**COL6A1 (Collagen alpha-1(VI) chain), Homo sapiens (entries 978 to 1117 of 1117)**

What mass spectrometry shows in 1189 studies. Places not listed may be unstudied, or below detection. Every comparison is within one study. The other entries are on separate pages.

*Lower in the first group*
* vaccinia virus 12 h vs 18 h mock [human HFFF-TERT fibroblasts]: 1.8-fold (n=3)
* vaccinia virus 18 h vs 18 h mock [human HFFF-TERT fibroblasts]: 2-fold (n=3)
* MVA infection (4 h) vs mock-infected [human HFFF-TERT telomerase-immortalised foreskin fibroblasts]: 1.5-fold (n=2)
* MVA infection (8 h) vs mock-infected [human HFFF-TERT telomerase-immortalised foreskin fibroblasts]: 1.9-fold (n=2)
* MVA infection (12 h) vs mock-infected [human HFFF-TERT telomerase-immortalised foreskin fibroblasts]: 2.1-fold (n=2)
* MVA infection (18 h) vs mock-infected [human HFFF-TERT telomerase-immortalised foreskin fibroblasts]: 1.8-fold (n=2)
* MVA infection with cytosine arabinoside (18 h) vs mock-infected [human HFFF-TERT telomerase-immortalised foreskin fibroblasts]: 1.6-fold (n=2)
* narciclasine (24 h) vs DMSO [human HMC3 microglial cells]: 3.9-fold (n=3)
* Torin2 (24 h) vs DMSO [human HMC3 microglial cells]: 2.5-fold (n=3)
* NCGC-6782 (1 µM, 24 h) vs DMSO [human HT-1080 cells]: 2.3-fold (n=4)
* hydrogen peroxide (2 h, lysed 24 h later) vs untreated [proliferative early-passage human IMR90 lung fibroblasts]: 2.6-fold (n=3)
* 8 uM Bortezomib (4 h) vs untreated, proliferative cells [human IMR90 lung fibroblasts]: 1.6-fold (n=4)
* 8 uM Bortezomib (4 h) vs untreated, senescent cells [human IMR90 lung fibroblasts]: 1.8-fold (n=4)
* induced hepatocytes vs iPSCs, both control [induced hepatocytes differentiated from human iPSCs in culture vs human induced pluripotent stem cells]: 2.4-fold (n=5)
* iPSC 201B7 vs parental dermal fibroblasts [human induced pluripotent stem cells 201B7 vs human dermal fibroblasts HDF1388 in culture]: 39-fold (n=3)
* Torin1 (48 h) vs untreated [conditioned media from human iPSC-derived epicardial cells]: 2-fold (n=4)
* 1000 nM PTN vs untreated [human iPSC-derived microglia-like cells]: 1.8-fold (n=4)
* day 14 of neuronal differentiation vs undifferentiated iPSCs [human KOLF2.1J iPSCs differentiated into neurons in culture]: 1.7-fold (n=5)
* H1N1 (MOI 5, 48 h) vs mock infection [human iPSC-derived (KOLF2.1J) neurons differentiated for 21 days]: 1.6-fold (n=3)
* HSV-1 (MOI 0.1, 5 days) vs mock infection [human iPSC-derived (KOLF2.1J) neurons differentiated for 21 days]: 1.7-fold (n=3)
* HSV-1 (MOI 1, 5 days) vs mock infection [human iPSC-derived (KOLF2.1J) neurons differentiated for 21 days]: 1.7-fold (n=3)
* erdafitinib-resistant vs parental [human JMSU1 bladder cancer cells]: 3-fold (n=3)
* pitavastatin plus GGPP vs pitavastatin alone, in BRAF-inhibitor resistant cells [human K029A melanoma cells]: 3-fold (n=3)
* PUM2 siRNA vs non-targeting siRNA [human KGN granulosa tumor cells]: 2.1-fold (n=3)
* hepatocellular carcinoma vs intrahepatic cholangiocarcinoma on normal liver [fresh-frozen tumour tissue from patients with liver or bile duct cancers]: 2.5-fold (n=6)
* lung adenocarcinoma vs matched adjacent normal lung [surgically resected lung tissue from lung adenocarcinoma patients]: 2.7-fold (n=22)
* lung tumor vs normal tumor-adjacent tissue [lung tissue of non-small cell lung cancer patients]: 2.6-fold (n=25)
* classical Hodgkin lymphoma cells vs small lymphocytic lymphoma cells [laser-microdissected cells from FFPE lymph node tissue of a patient with composite lymphoma]: 2.7-fold (n=4, technical repeats)
* M1 macrophages vs monocytes [monocyte-derived myeloid cells from healthy human blood donors vs monocytes from healthy human blood donors]: 3.6-fold (n=3)
* M2 macrophages vs monocytes [monocyte-derived myeloid cells from healthy human blood donors vs monocytes from healthy human blood donors]: 3-fold (n=3)
* IFNγ (250 U/ml, 48 h) vs untreated [human MD55A3 melanoma cells]: 5.3-fold (n=2)
* palbociclib (7 days) vs DMSO, serum-free medium for the last 24 h [human MDA-MB-231 breast cancer cells]: 1.8-fold (n=3)
* palbociclib (7 days) vs DMSO [serum-free culture medium of human MDA-MB-231 breast cancer cells]: 3.3-fold (n=3)
* Melbourne Medium vs conventional DMEM, both in 2D culture [human MDA-MB-231 breast cancer cells]: 2.7-fold (n=4)
* TR-57 (150 nM, 48 h) vs DMSO vehicle [human MDA-MB-231 triple-negative breast cancer cells]: 1.7-fold (n=11)
* formalin-fixed paraffin-embedded vs fresh frozen preservation [WHO grade I meningioma tumour tissue from patients]: 2-fold (n=8)
* baicalein vs control, both stimulated with TGF-β1 [human MRC-5 lung fibroblast cells]: 2.1-fold (n=3)
* CAF-induced MDSC vs immature dendritic cells [monocyte-derived myeloid cells from healthy human blood donors]: 1.7-fold (n=3)
* ALKAL2 with lorlatinib vs ALKAL2 alone, 24 h [human NB1 neuroblastoma cells]: 1.4-fold (n=2)
* IFN-γ (24 h) vs no IFN-γ, both with PTP4A1 siRNA [human NCI-H1944 lung adenocarcinoma cells]: 1.5-fold (n=3)
* IFN-γ (48 h) vs no IFN-γ, both with PTP4A1 siRNA [human NCI-H1944 lung adenocarcinoma cells]: 1.4-fold (n=3)
* SHP099 vs DMSO [conditioned medium of human pancreatic stellate cells]: 1.5-fold (n=3)
* long-term zinc treatment vs untreated [human PC-3 prostate cancer cells]: 7.8-fold (n=3)
* β-boswellic acid (50 µM, 48 h) vs untreated [human PC-3 prostate cancer cells]: 1.6-fold (n=3)
* castration-resistant LNCaP-AI vs hormone-naive LNCaP tumours [orthotopic tumours from human LNCaP prostate cancer cells grown in the prostate of male nude mice]: 2.3-fold (n=3)
* day 8 vs day 0 of neuronal induction, 3D culture [human ReNcell neural stem cells differentiated into neurons]: 1.4-fold (n=2)
* day 18 vs day 0 of neuronal induction, 3D culture [human ReNcell neural stem cells differentiated into neurons]: 1.7-fold (n=2)
* 10 µM TBBPS vs DMSO (4 days) [in vitro differentiated human SGBS adipocytes]: 2.1-fold (n=4)
* 10 µM TCBPS vs DMSO (4 days) [in vitro differentiated human SGBS adipocytes]: 1.7-fold (n=4)
* rosiglitazone vs DMSO (8 days) [in vitro differentiated human SGBS adipocytes]: 2.2-fold (n=3)
* 10 µM TBBPA vs DMSO (8 days) [in vitro differentiated human SGBS adipocytes]: 2.4-fold (n=4); this study has 3 more such comparisons
* psoriatic lesional skin vs healthy skin [skin biopsies of human volunteers and psoriasis patients]: 2.1-fold (n=5)
* lesional vs normally looking skin of psoriasis patients [skin biopsies of human volunteers and psoriasis patients]: 2-fold (n=5)
* 7 days after wounding vs 1 day after wounding [full-thickness skin biopsies from leg wounds of healthy older adults]: 1.5-fold (n=14)
* VZV infection (48 h) vs uninfected [human SK-N-BE2 neuroblastoma cells]: 1.7-fold (n=12)
* periprosthetic joint infection vs non-infectious arthroplasty failure [sonicate fluid from arthroplasty components removed at revision surgery from people]: 3.7-fold (n=24)
* MZ1-resistant vs parental [human SUM159 breast cancer cells]: 2.6-fold (n=4)
* postoperative leakage vs no leakage, day 1 after surgery [postoperative abdominal drain fluid from patients after pancreatic surgery]: 1.6-fold (n=14)
* TNF plus cycloheximide (24 h) vs before treatment [culture supernatant of human THP-1 cells]: 2.6-fold (n=4)
* MVA infection (12 h) vs mock-infected (12 h) [PMA-differentiated human THP-1 macrophages]: 1.4-fold (n=2)
* MVA infection with cytosine arabinoside (12 h) vs mock-infected (12 h) [PMA-differentiated human THP-1 macrophages]: 1.4-fold (n=2)
* 10 µM L41 (72 h) vs untreated [human U251 glioblastoma cells]: 1.8-fold (n=3)
* CKD stage 3 vs healthy controls [urine of adult people]: 2.7-fold (n=6)
* CKD stage 5 vs healthy controls [urine of adult people]: 9.3-fold (n=6)
* CKD stage 5 vs CKD stage 1 [urine of adult people]: 10-fold (n=9)
* type 2 diabetes without kidney disease vs healthy [extracellular vesicles isolated from human urine]: 2.5-fold (n=15)
* recipients 4 weeks after transplantation vs donors before transplantation [urine of people in living kidney transplantation]: 2.1-fold (n=23)
* 1 nM R1881 for 28 h vs DMSO [human VCaP prostate cancer cells after 2 days in hormone-deprived medium]: 2.1-fold (n=3)
* reconditioning with whole blood vs decellularized [tissue-engineered human veins]: 1.4-fold (n=15)
* GRASP55 knockout vs wild type [secreted proteins in culture medium of human WI-26 fibroblasts]: 2.1-fold (n=4)

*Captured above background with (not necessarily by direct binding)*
* AHA-labeled newly synthesized protein enrichment vs methionine-only negative control, both untreated [newly synthesized proteins enriched by click chemistry from culture medium of human A375 melanoma cells]: 3.3-fold (n=4)
* PLIN1-APEX2 labeling vs negative control without H2O2, both with forskolin [neutravidin pull-downs of biotinylated proteins from human adipocytes differentiated in culture from adipose-derived progenitor cells]: 7.8-fold (n=3)
* IL-23alpha co-IP vs empty vector, both UV-irradiated [co-immunoprecipitates from transfected human cells]: quantified only in IL-23alpha wt UV (n=3)
* guanidine-extracted ECM-enriched fraction vs tissue lysis buffer soluble fraction [engineered vascular tissues (fibrin-based 3D hydrogels) from primary human aortic smooth muscle cells, deglycosylated]: 14-fold (n=7)
* PRSS35-BirA-HA induced with doxycycline vs uninduced vehicle control [streptavidin pull-downs from human primary fibroblasts expressing PRSS35-BirA-HA]: 25-fold (n=3)
* EZH1 pull-down vs IgG control, cycling cells [anti-EZH1 pull-downs from human fibroblasts vs anti-IgG pull-downs from human fibroblasts]: 3-fold (n=3)
* EZH1 pull-down vs IgG control, quiescent cells [anti-EZH1 pull-downs from human fibroblasts vs anti-IgG pull-downs from human fibroblasts]: 6.8-fold (n=3)
* biotinylated glycoproteins vs non-biotinylated background, parental cells [culture medium of human 293T cells]: 2.9-fold (n=4)
* ER-tag anti-HA IP vs control-tag IP [human HEK293T cells expressing EMC3-mScarlet epitope-tag constructs]: 150-fold (n=3)
* Ac4GalNAz-labelled pull-down vs vehicle (DMSO) pull-down [streptavidin pull-downs of newly synthesized extracellular matrix proteins from human NCI-H358 lung carcinoma cell tumoroids]: quantified only in tumoroid Ac4GalNAz (n=4)

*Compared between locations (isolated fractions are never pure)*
* embryonal carcinoma cells vs foreskin fibroblasts [Homo sapiens]: 5.1-fold lower (n=3)
* late vs early endosomes, infected without amphotericin B [Homo sapiens A549 cells]: 4-fold higher (n=3)
* adipocyte-fraction EVs vs stromal vascular fraction EVs [Homo sapiens extracellular vesicles]: 6.9-fold higher (n=11)
* primary adipocytes vs stromal vascular fraction [Homo sapiens]: 4.4-fold lower (n=7)
* amniotic mesenchymal stem cell medium vs amniotic epithelial cell medium [Homo sapiens culture medium]: 21-fold higher (n=3)
* interfascicular matrix vs fascicles, middle-aged anterior tibialis tendon [Homo sapiens anterior tibialis tendon]: 2.2-fold higher (n=4)
* anion exchange late peak vs protein extract [guanidine-HCl extracts of thoracic aortic aneurysm tissue from patients]: 4-fold lower (n=3)
* anion exchange early peak vs protein extract [guanidine-HCl extracts of thoracic aortic aneurysm tissue from patients]: 7.9-fold lower (n=3)
* anion exchange late peak vs early peak [guanidine-HCl extracts of thoracic aortic aneurysm tissue from patients]: 1.7-fold higher (n=3)
* EV-rich SEC fraction vs bulk protein SEC fraction [Homo sapiens ascites]: 6.2-fold higher (n=12)
* density fraction 8 vs fraction 1 [extracellular vesicles isolated by density gradient from postmortem brain tissue of individuals with Alzheimer's disease]: 16-fold higher (n=5)
* immune-enriched vs tumor-enriched cellular neighborhood [archival FFPE triple-negative breast cancer tissue, laser-microdissected cellular neighborhoods]: 4.2-fold lower (n=4)
* CAF secretome vs colorectal cancer cell secretome [Homo sapiens culture medium]: 2.9-fold higher (n=9)
* cancer-associated fibroblasts vs cancer cell lines [Homo sapiens]: 26-fold higher (n=3)
* P1 subpopulation vs unfractionated bulk sEVs [Homo sapiens cardiac progenitor cells extracellular vesicles]: 3.6-fold lower (n=4)
* P2 subpopulation vs unfractionated bulk sEVs [Homo sapiens cardiac progenitor cells extracellular vesicles]: 2.2-fold higher (n=4)
* P1 vs P2 subpopulation [small extracellular vesicles from human cardiac progenitor cell cultures, SEC-separated]: 7.4-fold lower (n=4)
* P3 vs P2 subpopulation [small extracellular vesicles from human cardiac progenitor cell cultures, SEC-separated]: 2.2-fold lower (n=4)
* nucleus vs cytosol, resting cells [Homo sapiens CD4+ T cells]: 2.3-fold lower (n=3)
* membrane/organelle fraction vs cytosol, resting cells [Homo sapiens CD4+ T cells]: 1.6-fold lower (n=3)
* artery vs adjacent parenchyma, non-demented control [Homo sapiens]: quantified only in Control artery (n=4)
* isolated cerebral vessels vs bulk cortical tissue [cortical brain tissue of healthy adult humans]: 2.9-fold higher (n=4)
* extracellular vesicles vs input CSF [Homo sapiens cerebrospinal fluid]: 2.1-fold higher (n=2, technical repeats)
* cultured fibroblasts vs cultured keratinocytes [Homo sapiens]: 9.5-fold higher (n=5)
* embryonic stem cells vs foreskin fibroblasts [Homo sapiens]: 200-fold lower (n=3)
* epithelium overlying fibroblastic foci vs IPF alveoli [laser-capture microdissected formalin-fixed lung tissue from humans]: 3.9-fold lower (n=11)
* FOXJ1-positive vs FOXJ1-negative epithelium [laser-microdissected epithelial cells from human fallopian tube lesions and high-grade serous carcinoma]: 1.9-fold lower (n=25)
* fibroblasts vs embryonic stem cells [Homo sapiens]: 12-fold higher (n=3)
* fibroblastic focus vs adjacent alveoli [Homo sapiens]: 3.3-fold higher (n=6)
* fibroblastic foci vs IPF alveoli [laser-capture microdissected formalin-fixed lung tissue from humans]: 2.6-fold higher (n=12)
* fibroblasts vs iPSCs [Homo sapiens]: 8-fold higher (n=3)
* foreskin fibroblasts vs H9 embryonic stem cells [Homo sapiens]: 5-fold higher (n=3)
* foreskin fibroblasts vs HS980 embryonic stem cells [Homo sapiens]: 4.5-fold higher (n=3)
* nuclear vs cytoplasmic fraction, mock-infected [Homo sapiens foreskin fibroblasts]: 2.3-fold higher (n=3)
* tumor cell regions vs cancer-associated fibroblast regions [Homo sapiens]: 40-fold lower (n=3)
* nuclear fraction vs cytoplasmic fraction [Homo sapiens HEK293F cells]: quantified only in cytoplasm input (n=4)
* microsomes vs cell lysate [human HEK293T cells expressing cleavable epitope-tagged REEP5]: 1.5-fold higher (n=3)
* microsomes vs cell lysate [human HEK293T cells expressing cleavable epitope-tagged SEC61b]: 2-fold higher (n=3)
* hepatic stellate cells vs hepatocytes [Homo sapiens]: 11-fold higher (n=3)
* HepG2 cells vs PH5CH hepatocytes [Homo sapiens]: 6.4-fold lower (n=3)
* HT-29 cells vs iPSCs [Homo sapiens]: 2.7-fold lower (n=3)
* HUVECs vs iPSCs [Homo sapiens]: 4.3-fold lower (n=3)
* hiPS cells vs HEK293 cells, both carrying inducible KRAB-dCas9 [Homo sapiens]: 7.3-fold higher (n=3)
* neurites vs somata, wild-type ZNF804A [Homo sapiens iPSC-derived cortical neurons]: 1.7-fold lower (n=5)
* liver sinusoidal endothelial cells vs hepatocytes [Homo sapiens]: 3.8-fold higher (n=3)
* MoVes vs small EVs [extracellular vesicles from human MDA-MB-231 breast cancer cells]: 2.1-fold lower (n=3)
* extracellular vesicle fraction vs soluble factor fraction [serum-free conditioned medium of human MRC5 lung fibroblasts]: 2.9-fold higher (n=5)
* nucleus vs whole cell input [human neural stem cells]: 1.8-fold lower (n=4)
* nucleus vs cytosol [human neural stem cells]: 2-fold lower (n=4)
* stroma vs tumor epithelium [Homo sapiens]: 14-fold higher (n=15)
* PC3 vs 22RV1 cells, both vehicle controls in full medium [Homo sapiens]: 5.7-fold higher (n=2)
* RKO cells vs iPSCs [Homo sapiens]: 1.8-fold lower (n=3)
* tumor cell compartment vs stroma compartment, primary tumor [Homo sapiens]: 36-fold lower (n=12)
* spinal cord vs cerebral cortex [formalin-fixed paraffin-embedded mid-gestation human fetal brain tissue (14-16 gestational weeks)]: 6.7-fold higher (n=6)
* subacromial bursa vs supraspinatus tendon [Homo sapiens]: 2.2-fold lower (n=7)
* extracellular vesicles vs whole cell lysate [Homo sapiens trophectoderm stem cells]: 22-fold higher (n=6)
* visceral vs subcutaneous adipose tissue [Homo sapiens]: 1.6-fold lower (n=32)

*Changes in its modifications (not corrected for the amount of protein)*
* K134 acetylation (P12109): MS-275 (3 µM, 24 h) vs untreated [human HAP1 cells]: 1.4-fold lower (n=3)
* S348 phosphorylation (P12109): 10% serum (10 min) vs untreated [human cardiac myocytes (HCM) in culture]: 2.3-fold higher (n=4)
* S766 phosphorylation (P12109): 10% serum (10 min) vs untreated [human cardiac myocytes (HCM) in culture]: 4.4-fold lower (n=4)